## Proteins captured by recombinant MtvS1-His6 from stationary-phase Francisella novicida lysate

MtvS1 is a small Francisella novicida protein that binds RNA polymerase and is needed to induce the type V-A CRISPR-Cas locus in stationary phase. Recombinant His6-tagged MtvS1 from E. coli was immobilised on His-tag beads and incubated with lysate of an mtvS1 nonsense mutant grown to stationary phase. Bound proteins were compared with a control pull-down by label-free mass spectrometry.

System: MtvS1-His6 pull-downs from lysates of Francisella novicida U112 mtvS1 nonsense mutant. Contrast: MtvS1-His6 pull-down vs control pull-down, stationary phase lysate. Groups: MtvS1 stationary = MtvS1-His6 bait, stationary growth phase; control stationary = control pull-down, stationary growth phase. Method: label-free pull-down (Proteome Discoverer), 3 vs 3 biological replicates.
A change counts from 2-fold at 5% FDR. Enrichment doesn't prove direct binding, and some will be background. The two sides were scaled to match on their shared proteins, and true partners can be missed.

Of 895 proteins tested, 57 were enriched.

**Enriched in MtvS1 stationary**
nudH (RNA pyrophosphohydrolase) [A0Q852]: 16-fold, 3/3 agree, q=0.0001; glk (Glucose kinase (Glucokinase)) [A0Q550]: 10-fold, 3/3 agree, q=0.0004; FTN_1090 (Uncharacterized protein) [A0Q6W1]: 6.3-fold, 3/3 agree, q=0.0009; FTN_1535 (Short chain dehydrogenase) [A0Q835]: 6.3-fold, 3/3 agree, q=0.001; FTN_0072 (LPS fatty acid acyltransferase) [A0Q418]: 5.8-fold, 3/3 agree, q=0.006; FTN_0990 (D-lactate dehydrogenase (cytochrome)) [A0Q6L3]: 5.6-fold, 3/3 agree, q=0.007; FTN_0721 (Uncharacterized protein) [A0Q5U8]: 5-fold, 3/3 agree, q=0.0007; FTN_1610 (RND efflux transporter, AcrB/AcrD/AcrF family) [A0Q8A5]: 4.7-fold, 3/3 agree, q=0.02; FTN_1609 (Membrane fusion protein) [A0Q8A4]: 4.6-fold, 3/3 agree, q=0.007; pilP (Type IV pili periplasmic component) [A0Q709]: 4.5-fold, 3/3 agree, q=0.0007; lpcC (Glycosyl transferase, group 1) [A0Q7B9]: 4.5-fold, 3/3 agree, q=0.0005; FTN_0324 (Uncharacterized protein) [A0Q4R5]: 4.4-fold, 3/3 agree, q=0.02; FTN_0682 (UPF0434 protein FTN_0682) [A0Q5Q9]: 4.1-fold, 3/3 agree, q=0.0007; pilN (Type IV pili associated protein) [A0Q711]: 4-fold, 3/3 agree, q=0.001.
wbtN (Glycosyl transferase, group 1) [A0Q7S5]: 4-fold, 3/3 agree, q=0.0005; pilO (Type IV pili glycosylation protein) [A0Q710]: 4-fold, 3/3 agree, q=0.001; kpsC (Capsule polysaccharide export protein KpsC) [A0Q781]: 4-fold, 3/3 agree, q=0.01; FTN_0388 (Uncharacterized protein) [A0Q4X6]: 3.8-fold, 3/3 agree, q=0.003; wbtD (Glycosyl transferase, group 1) [A0Q7T0]: 3.8-fold, 3/3 agree, q=0.001; lpxE (undecaprenyl-diphosphate phosphatase) [A0Q504]: 3.7-fold, 3/3 agree, q=0.003; FTN_1459 (Short chain dehydrogenase) [A0Q7W2]: 3.6-fold, 3/3 agree, q=0.0006; proQ (Activator of osmoprotectant transporter ProP) [A0Q4N0]: 3.4-fold, 3/3 agree, q=0.001; FTN_1369 (Uncharacterized protein) [A0Q7M6]: 3.3-fold, 3/3 agree, q=0.003; FTN_0952 (Prepilin-type N-terminal cleavage/methylation domain-containing protein) [A0Q6H5]: 3.3-fold, 3/3 agree, q=0.02; FTN_0670 (Uncharacterized protein) [A0Q5P7]: 3.1-fold, 3/3 agree, q=0.007; FTN_0599 (Gamma-glutamylcyclotransferase) [A0Q5H9]: 3-fold, 3/3 agree, q=0.003; FTN_1372 (Uncharacterized protein) [A0Q7M9]: 3-fold, 3/3 agree, q=0.002; kdtA (3-deoxy-D-manno-octulosonic acid transferase) [A0Q7X2]: 2.9-fold, 3/3 agree, q=0.001.
ampG (Peptide-acetyl-coenzyme A transporter (PAT) family protein) [A0Q8D4]: 2.9-fold, 3/3 agree, q=0.007; FTN_0718 (Membrane fusion protein) [A0Q5U5]: 2.8-fold, 3/3 agree, q=0.02; FTN_1709 (Amino acid-polyamine-organocation (APC) superfamily protein) [A0Q8K1]: 2.7-fold, 3/3 agree, q=0.04; FTN_0565 (Uncharacterized protein) [A0Q5E5]: 2.6-fold, 3/3 agree, q=0.001; FTN_0777 (Uncharacterized protein) [A0Q603]: 2.6-fold, 3/3 agree, q=0.04; FTN_1564 (Fatty acid desaturase) [A0Q863]: 2.5-fold, 3/3 agree, q=0.007; accD (Acetyl-coenzyme A carboxylase carboxyl transferase subunit beta) [A0Q4L5]: 2.5-fold, 3/3 agree, q=0.001; rpsN (Small ribosomal subunit protein uS14) [A0Q4J6]: 2.5-fold, 3/3 agree, q=0.005; murG (UDP-N-acetylglucosamine--N-acetylmuramyl-(pentapeptide) pyrophosphoryl-undecaprenol N-acetylglucosamine transferase) [A0Q766]: 2.5-fold, 3/3 agree, q=0.007; FTN_1265 (Peptidoglycan hydrolase) [A0Q7D1]: 2.4-fold, 3/3 agree, q=0.05; FTN_0006 (Uncharacterized protein) [A0Q3V2]: 2.4-fold, 3/3 agree, q=0.01; hemH (Ferrochelatase) [A0Q6Z1]: 2.4-fold, 3/3 agree, q=0.01; FTN_0300 (Glycosyl transferase, group 2) [A0Q4P1]: 2.4-fold, 3/3 agree, q=0.04; ttcA2 (tRNA-cytidine(32) 2-sulfurtransferase 2) [A0Q736]: 2.3-fold, 3/3 agree, q=0.006.
FTN_1282 (Transcriptional regulator, LysR family) [A0Q7E8]: 2.3-fold, 3/3 agree, q=0.01; rplO (Large ribosomal subunit protein uL15) [A0Q4K2]: 2.3-fold, 3/3 agree, q=0.04; FTN_0384 (Uncharacterized protein) [A0Q4X2]: 2.3-fold, 3/3 agree, q=0.02; FTN_0053 (Uncharacterized protein) [A0Q3Z9]: 2.3-fold, 3/3 agree, q=0.05; FTN_0139 (Uncharacterized protein) [A0Q485]: 2.3-fold, 3/3 agree, q=0.04; FTN_0207 (von Willebrand factor type A domain protein) [A0Q4F2]: 2.2-fold, 3/3 agree, q=0.03; nuoD (NADH-quinone oxidoreductase subunit D) [A0Q8G9]: 2.2-fold, 3/3 agree, q=0.005; ftsI (Peptidoglycan D,D-transpeptidase FtsI) [A0Q5I7]: 2.1-fold, 3/3 agree, q=0.03; gcvPB (Probable glycine dehydrogenase (decarboxylating) subunit 2) [A0Q588]: 2.1-fold, 3/3 agree, q=0.05; FTN_1212 (Glycosyl transferase, group 1) [A0Q778]: 2.1-fold, 3/3 agree, q=0.006; era (GTPase Era) [A0Q716]: 2.1-fold, 3/3 agree, q=0.02; FTN_0210 (DUF7939 domain-containing protein) [A0Q4F5]: 2.1-fold, 3/3 agree, q=0.01; accA (Acetyl-coenzyme A carboxylase carboxyl transferase subunit alpha) [A0Q808]: 2-fold, 3/3 agree, q=0.04; FTN_1362 (Uncharacterized protein) [A0Q7M2]: 2-fold, 3/3 agree, q=0.04.
hflC (Protein HflC) [A0Q6R9]: 2-fold, 3/3 agree, q=0.03.

The bait MtvS1 (FTN_1238) dominates the enriched rows. The RNA pyrophosphohydrolase NudH and glucokinase come next, as they do with exponential-phase lysate. Many of the remaining enriched proteins belong to the cell envelope: type IV pilus parts PilN, PilO and PilP, lipopolysaccharide glycosyltransferases, the capsule export protein KpsC and an RND efflux system. Such proteins are frequent nonspecific binders in pull-downs.